**CTHT_0047130 (Uncharacterized protein), Chaetomium thermophilum**

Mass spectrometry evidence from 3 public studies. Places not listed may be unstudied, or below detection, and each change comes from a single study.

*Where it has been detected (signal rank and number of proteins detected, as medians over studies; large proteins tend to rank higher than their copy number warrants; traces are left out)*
* cultured cells [no. 440 of 5000 (1 study)]
* mycelium [no. 1500 of 3700 (1 study)]

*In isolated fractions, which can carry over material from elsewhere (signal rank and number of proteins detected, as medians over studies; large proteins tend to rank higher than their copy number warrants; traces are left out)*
* cultured cells, high-molecular-weight SEC fractions [no. 770 of 3000 (1 study)]